**PAPSS1 – 3'-phosphoadenosine 5'-phosphosulfate synthase 1, Sus scrofa**

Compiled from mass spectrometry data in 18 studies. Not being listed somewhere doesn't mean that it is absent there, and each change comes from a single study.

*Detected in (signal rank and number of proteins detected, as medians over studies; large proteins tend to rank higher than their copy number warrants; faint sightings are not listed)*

• stomach fundus: rank 220 of 2400 (1 study)
• pituitary gland: rank 700 of 6400 (1 study)
• pancreatic ductal organoids: rank 870 of 8300 (1 study)
• granulosa cells: rank 550 of 3100 (1 study)
• endometrium: rank 920 of 5100 (1 study)
• duodenum: rank 930 of 3500 (1 study)
• stomach pylorus: rank 870 of 3000 (1 study)
• pancreas: rank 1400 of 6500 (2 studies, 1000 to 1700)
• vocal fold: rank 830 of 1600 (1 study)
• airway leukocytes: rank 1000 of 2400 (1 study)
• ileum: rank 1200 of 3300 (1 study)
• breast: rank 1000 of 2200 (1 study)
• distal colon: rank 1400 of 3200 (1 study)
• lung: rank 1800 of 4200 (2 studies, 1300 to 2200)
• lung lower lobe: rank 1700 of 3200 (1 study)
• cerebral cortex: rank 2100 of 4600 (1 study)
• lung upper lobe: rank 1700 of 2900 (1 study)
• lung: rank 2200 of 4600 (1 study)
• jejunum: rank 2100 of 3500 (1 study)
• caudate nucleus: rank 2500 of 5100 (1 study)
• proximal colon: rank 2300 of 3500 (1 study)
• cecum: rank 2400 of 3500 (1 study)
• anterior pituitary cells: rank 3300 of 6400 (1 study)
• liver: rank 3800 of 5600 (1 study)

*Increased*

• skeletal muscle (tibialis cranialis) of 3.5-month-old pigs | Duchenne muscular dystrophy model (DMD exon 52 deletion) vs wild type | quantified only in DMD (n=3)

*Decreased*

• backfat of Ningxiang barrow pigs | 240 days vs 60 days of age | 1.3x (n=3)